Title: RHTO_03342 (3-oxoacyl-[acyl-carrier protein] reductase) in Rhodotorula toruloides

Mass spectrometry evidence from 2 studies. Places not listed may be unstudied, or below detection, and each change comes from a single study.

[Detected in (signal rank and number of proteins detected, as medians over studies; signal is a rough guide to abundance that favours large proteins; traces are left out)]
cultured cells | #610 of 3100 (1 study)

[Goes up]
Rhodotorula toruloides CBS 14 cells grown in batch bioreactor cultures under nitrogen limitation | xylose vs glucose as sole carbon source | 2.7-fold (n=3)

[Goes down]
Rhodotorula toruloides cells grown on xylose in batch bioreactors | adapted strain with 20 mmol/L H2O2 (171 h) vs parental strain without H2O2 (168 h), both in late stationary phase | 1.6-fold (n=3)